== Gallus gallus SNAP29, Synaptosomal-associated protein 29 [A0A1D5P6H2] ==

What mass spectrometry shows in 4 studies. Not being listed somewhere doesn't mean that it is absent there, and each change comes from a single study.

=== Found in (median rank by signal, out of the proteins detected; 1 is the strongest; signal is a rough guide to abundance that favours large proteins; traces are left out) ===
• brain — no. 2200 of 6300 (1 study)
• bursa of Fabricius (Gallus gallus with Reticuloendotheliosis virus) — no. 3300 of 5600 (1 study)
• DT40 cells — no. 3500 of 6100 (1 study)
• liver — no. 3300 of 5300 (1 study)